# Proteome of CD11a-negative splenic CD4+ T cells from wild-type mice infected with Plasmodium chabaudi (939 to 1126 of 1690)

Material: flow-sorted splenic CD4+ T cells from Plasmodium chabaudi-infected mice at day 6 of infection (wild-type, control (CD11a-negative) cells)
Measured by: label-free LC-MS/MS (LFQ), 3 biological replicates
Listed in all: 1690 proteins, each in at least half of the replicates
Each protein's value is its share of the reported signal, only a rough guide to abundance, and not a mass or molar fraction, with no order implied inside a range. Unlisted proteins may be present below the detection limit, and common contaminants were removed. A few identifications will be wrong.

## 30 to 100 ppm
Aars1 (Alanine--tRNA ligase, cytoplasmic) [Q8BGQ7]; Acaa1a/Acaa1b (3-ketoacyl-CoA thiolase A, peroxisomal) [Q921H8]; Acads (Short-chain specific acyl-CoA dehydrogenase, mitochondrial) [Q07417]; Adprh (ADP-ribosylhydrolase ARH1) [P54923]; Ahcyl2/Ahcyl1 (Putative adenosylhomocysteinase 3) [Q68FL4]; Aifm1 (Apoptosis-inducing factor 1, mitochondrial) [Q9Z0X1]; Anxa7 (Annexin A7) [Q07076]; Ap1b1 (AP-1 complex subunit beta-1) [O35643]; Ap1m1 (AP-1 complex subunit mu-1) [P35585]; Arf5 (ADP-ribosylation factor 5) [P84084]; Atp2a2 (Sarcoplasmic/endoplasmic reticulum calcium ATPase 2) [O55143]; Atp2a3 (Sarcoplasmic/endoplasmic reticulum calcium ATPase 3) [Q64518]; B4galnt1 (Beta-1,4 N-acetylgalactosaminyltransferase 1) [Q09200]; Bacc1 (BPTF-associated chromatin complex component 1) [Q9DCT6]; Baz1b (Tyrosine-protein kinase BAZ1B) [Q9Z277].
Bcap31 (B-cell receptor-associated protein 31) [Q61335]; Bcl11b (B-cell lymphoma/leukemia 11B) [Q99PV8]; Bclaf1 (Bcl-2-associated transcription factor 1) [Q8K019]; Btf3l4 (Transcription factor BTF3 homolog 4) [Q9CQH7]; Cat (Catalase) [P24270]; Cbx5 (Chromobox protein homolog 5) [Q61686]; Cd2bp2 (CD2 antigen cytoplasmic tail-binding protein 2) [Q9CWK3]; Cd3d (T-cell surface glycoprotein CD3 delta chain) [P04235]; Cd4 (T-cell surface glycoprotein CD4) [P06332]; Cdkn1b (Cyclin-dependent kinase inhibitor 1B) [P46414]; Cdv3 (Protein CDV3) [Q4VAA2]; Chchd2 (Coiled-coil-helix-coiled-coil-helix domain-containing protein 2) [Q9D1L0]; Chchd3 (MICOS complex subunit Mic19) [Q9CRB9]; Copb1 (Coatomer subunit beta) [Q9JIF7]; Cope (Coatomer subunit epsilon) [O89079].
Cox7a2 (Cytochrome c oxidase subunit 7A2, mitochondrial) [P48771]; Cpsf1 (Cleavage and polyadenylation specificity factor subunit 1) [Q9EPU4]; Ctbp1 (C-terminal-binding protein 1) [O88712]; Ctsb (Cathepsin B) [P10605]; Ctsc (Dipeptidyl peptidase 1) [P97821]; Ddx19a (ATP-dependent RNA helicase DDX19A) [Q61655]; Ddx42 (ATP-dependent RNA helicase DDX42) [Q810A7]; Dgka (Diacylglycerol kinase alpha) [O88673]; Dpf2 (Zinc finger protein ubi-d4) [Q61103]; Dync1li1 (Cytoplasmic dynein 1 light intermediate chain 1) [Q8R1Q8]; Eci1 (Enoyl-CoA delta isomerase 1, mitochondrial) [P42125]; Edf1 (Endothelial differentiation-related factor 1) [Q9JMG1]; Eif1ax/Eif1a (Eukaryotic translation initiation factor 1A, X-chromosomal) [Q8BMJ3]; Eif3h (Eukaryotic translation initiation factor 3 subunit H) [Q91WK2]; Eif3j1/Eif3j2 (Eukaryotic translation initiation factor 3 subunit J-A) [Q3UGC7].
Eif3m (Eukaryotic translation initiation factor 3 subunit M) [Q99JX4]; Eif4a2 (Eukaryotic initiation factor 4A-II) [P10630]; Eif4e (Eukaryotic translation initiation factor 4E) [P63073]; Erp44 (Endoplasmic reticulum resident protein 44) [Q9D1Q6]; Esyt2 (Extended synaptotagmin-2) [Q3TZZ7]; Exosc3 (Exosome complex component RRP40) [Q7TQK4]; Exosc6 (Exosome complex component MTR3) [Q8BTW3]; Exosc7 (Exosome complex exonuclease RRP42) [Q9D0M0]; Farsa (Phenylalanine--tRNA ligase alpha subunit) [Q8C0C7]; Fdxr (NADPH:adrenodoxin oxidoreductase, mitochondrial) [Q61578]; Fkbp4 (Peptidyl-prolyl cis-trans isomerase FKBP4) [P30416]; Fkbp5 (Peptidyl-prolyl cis-trans isomerase FKBP5) [Q64378]; Fnbp1 (Formin-binding protein 1) [Q80TY0]; Frg1 (Protein FRG1) [P97376]; Galk2 (N-acetylgalactosamine kinase) [Q68FH4].
Gatad2b (Transcriptional repressor p66-beta) [Q8VHR5]; Gimap1 (GTPase IMAP family member 1) [P70224]; Git2 (ARF GTPase-activating protein GIT2) [Q9JLQ2]; Glrx3 (Glutaredoxin-3) [Q9CQM9]; Gmfb (Glia maturation factor beta) [Q9CQI3]; Gnpda1 (Glucosamine-6-phosphate deaminase 1) [O88958]; Grhpr (Glyoxylate reductase/hydroxypyruvate reductase) [Q91Z53]; Grk2 (Beta-adrenergic receptor kinase 1) [Q99MK8]; Hnrnph2 (Heterogeneous nuclear ribonucleoprotein H2) [P70333]; Hnrnpll (Heterogeneous nuclear ribonucleoprotein L-like) [Q921F4]; Hpcal1/Hpca (Hippocalcin-like protein 1) [P62748]; Idh3g (Isocitrate dehydrogenase [NAD] subunit gamma 1, mitochondrial) [P70404]; Ifi204 (Interferon-activable protein 204) [P0DOV2]; Ifi35 (Interferon-induced 35 kDa protein homolog) [Q9D8C4]; Ifit3 (Interferon-induced protein with tetratricopeptide repeats 3) [Q64345].
Inpp1 (Inositol polyphosphate 1-phosphatase) [P49442]; Inpp5d (Phosphatidylinositol 3,4,5-trisphosphate 5-phosphatase 1) [Q9ES52]; Isoc2a (Isochorismatase domain-containing protein 2A) [P85094]; Itpa (Inosine triphosphate pyrophosphatase) [Q9D892]; Ivd (Isovaleryl-CoA dehydrogenase, mitochondrial) [Q9JHI5]; Jpt1 (Jupiter microtubule associated homolog 1) [P97825]; Kif5b (Kinesin-1 heavy chain) [Q61768]; Lap3 (Cytosol aminopeptidase) [Q9CPY7]; Lars1 (Leucine--tRNA ligase, cytoplasmic) [Q8BMJ2]; Lcp2 (Lymphocyte cytosolic protein 2) [Q60787]; Lnpep (Leucyl-cystinyl aminopeptidase) [Q8C129]; Lsm5 (U6 snRNA-associated Sm-like protein LSm5) [P62322]; Luc7l3 (Luc7-like protein 3) [Q5SUF2]; Mogs (Mannosyl-oligosaccharide glucosidase) [Q80UM7]; Mtch2 (Mitochondrial carrier homolog 2) [Q791V5].
Mtrex (Exosome RNA helicase MTR4) [Q9CZU3]; Myl1/Myl3 (Myosin light chain 1/3, skeletal muscle isoform) [P05977]; Naa15 (N-alpha-acetyltransferase 15, NatA auxiliary subunit) [Q80UM3]; Nckap1l (Nck-associated protein 1-like) [Q8K1X4]; Ndufb9 (NADH dehydrogenase [ubiquinone] 1 beta subcomplex subunit 9) [Q9CQJ8]; Ndufs2 (NADH dehydrogenase [ubiquinone] iron-sulfur protein 2, mitochondrial) [Q91WD5]; Ndufs6 (NADH dehydrogenase [ubiquinone] iron-sulfur protein 6, mitochondrial) [P52503]; Nmi (N-myc-interactor) [O35309]; Npepl1 (Probable aminopeptidase NPEPL1) [Q6NSR8]; Npepps (Puromycin-sensitive aminopeptidase) [Q11011]; Nucb1 (Nucleobindin-1) [Q02819]; Nudc (Nuclear migration protein nudC) [O35685]; Nup98 (Nuclear pore complex protein Nup98-Nup96) [Q6PFD9]; Nxf1 (Nuclear RNA export factor 1) [Q99JX7]; Oas3 (2'-5'-oligoadenylate synthase 3) [Q8VI93].
Ola1 (Obg-like ATPase 1) [Q9CZ30]; Pcnp (PEST proteolytic signal-containing nuclear protein) [Q6P8I4]; Pdcd10 (Programmed cell death protein 10) [Q8VE70]; Pdk1 ([Pyruvate dehydrogenase (acetyl-transferring)] kinase isozyme 1, mitochondrial) [Q8BFP9]; Phpt1 (14 kDa phosphohistidine phosphatase) [Q9DAK9]; Pip4k2a (Phosphatidylinositol 5-phosphate 4-kinase type-2 alpha) [O70172]; Pmm2 (Phosphomannomutase 2) [Q9Z2M7]; Pnn (Pinin) [O35691]; Polr2c (DNA-directed RNA polymerase II subunit RPB3) [P97760]; Ppp1cc (Serine/threonine-protein phosphatase PP1-gamma catalytic subunit) [P63087]; Ppp6c (Serine/threonine-protein phosphatase 6 catalytic subunit) [Q9CQR6]; Prkcq (Protein kinase C theta type) [Q02111]; Prkd2 (Serine/threonine-protein kinase D2) [Q8BZ03]; Prpf31 (U4/U6 small nuclear ribonucleoprotein Prp31) [Q8CCF0]; Prpf4 (U4/U6 small nuclear ribonucleoprotein Prp4) [Q9DAW6].
Prps2 (Ribose-phosphate pyrophosphokinase 2) [Q9CS42]; Prpsap1 (Phosphoribosyl pyrophosphate synthase-associated protein 1) [Q9D0M1]; Psat1 (Phosphoserine aminotransferase) [Q99K85]; Psmd4 (26S proteasome non-ATPase regulatory subunit 4) [O35226]; Psme3 (Proteasome activator complex subunit 3) [P61290]; Pspc1 (Paraspeckle component 1) [Q8R326]; Ptpn11 (Tyrosine-protein phosphatase non-receptor type 11) [P35235]; Pura (Transcriptional activator protein Pur-alpha) [P42669]; Q6PIU9 (Uncharacterized protein FLJ45252 homolog); Qdpr (Dihydropteridine reductase) [Q8BVI4]; Rab10/Rab13 (Ras-related protein Rab-10) [P61027]; Rab21 (Ras-related protein Rab-21) [P35282]; Rab2a (Ras-related protein Rab-2A) [P53994]; Rad23b (UV excision repair protein RAD23 homolog B) [P54728]; Rae1 (mRNA export factor) [Q8C570].
Ranbp3 (Ran-binding protein 3) [Q9CT10]; Rcsd1 (CapZ-interacting protein) [Q3UZA1]; Rela (Transcription factor p65) [Q04207]; Rnf114 (E3 ubiquitin-protein ligase RNF114) [Q9ET26]; Rnpep (Aminopeptidase B) [Q8VCT3]; Rps15 (Small ribosomal subunit protein uS19) [P62843]; Rps6ka3 (Ribosomal protein S6 kinase alpha-3) [P18654]; S100a4 (Protein S100-A4) [P07091]; Sart1 (U4/U6.U5 tri-snRNP-associated protein 1) [Q9Z315]; Sash3 (SAM and SH3 domain-containing protein 3) [Q8K352]; Sbds (Ribosome maturation protein SBDS) [P70122]; Sec13 (Protein SEC13 homolog) [Q9D1M0]; Sec31a (Protein transport protein Sec31A) [Q3UPL0]; Sec31b (Protein transport protein Sec31B) [Q3TZ89]; Sec61a1 (Protein transport protein Sec61 subunit alpha isoform 1) [P61620].
Septin11 (Septin-11) [Q8C1B7]; Septin2 (Septin-2) [P42208]; Sf3a2 (Splicing factor 3A subunit 2) [Q62203]; Sfxn3 (Sideroflexin-3) [Q91V61]; Sh3bgrl (Adapter Sh3bgrl) [Q9JJU8]; Skp1 (S-phase kinase-associated protein 1) [Q9WTX5]; Smarca4 (SWI/SNF-related matrix-associated actin-dependent regulator of chromatin subfamily A member 4) [Q3TKT4]; Smarce1 (SWI/SNF-related matrix-associated actin-dependent regulator of chromatin subfamily E member 1) [O54941]; Smndc1 (Survival of motor neuron-related-splicing factor 30) [Q8BGT7]; Snx5 (Sorting nexin-5) [Q9D8U8]; Sod2 (Superoxide dismutase [Mn], mitochondrial) [P09671]; Spcs3 (Signal peptidase complex subunit 3) [Q6ZWQ7]; Srm (Spermidine synthase) [Q64674]; Srp9 (Signal recognition particle 9 kDa protein) [P49962]; Ssr1 (Translocon-associated protein subunit alpha) [Q9CY50].
Stk26 (Serine/threonine-protein kinase 26) [Q99JT2]; Strap (Serine-threonine kinase receptor-associated protein) [Q9Z1Z2]; Strn (Striatin) [O55106]; Sumo1 (Small ubiquitin-related modifier 1) [P63166]; Tfam (Transcription factor A, mitochondrial) [P40630]; Timm13 (Mitochondrial import inner membrane translocase subunit Tim13) [P62075]; Timm50 (Mitochondrial import inner membrane translocase subunit TIM50) [Q9D880]; Tmed9/Tmed4 (Transmembrane emp24 domain-containing protein 9) [Q99KF1]; Trap1 (Heat shock protein 75 kDa, mitochondrial) [Q9CQN1]; Trmt112 (Multifunctional methyltransferase subunit TRM112-like protein) [Q9DCG9]; Trnt1 (CCA tRNA nucleotidyltransferase 1, mitochondrial) [Q8K1J6]; Tubb1 (Tubulin beta-1 chain) [A2AQ07]; Txnrd1 (Thioredoxin reductase 1, cytoplasmic) [Q9JMH6]; Ubap2l (Ubiquitin-associated protein 2-like) [Q80X50]; Ube2k (Ubiquitin-conjugating enzyme E2 K) [P61087].
Ube2m (NEDD8-conjugating enzyme Ubc12) [P61082]; Uchl5 (Ubiquitin carboxyl-terminal hydrolase isozyme L5) [Q9WUP7]; Uqcr10 (Cytochrome b-c1 complex subunit 9) [Q8R1I1]; Vapa (Vesicle-associated membrane protein-associated protein A) [Q9WV55]; Vav1 (Proto-oncogene vav) [P27870]; Vdac3 (Non-selective voltage-gated ion channel VDAC3) [Q60931]; Yars1 (Tyrosine--tRNA ligase, cytoplasmic) [Q91WQ3]; Zranb2 (Zinc finger Ran-binding domain-containing protein 2) [Q9R020].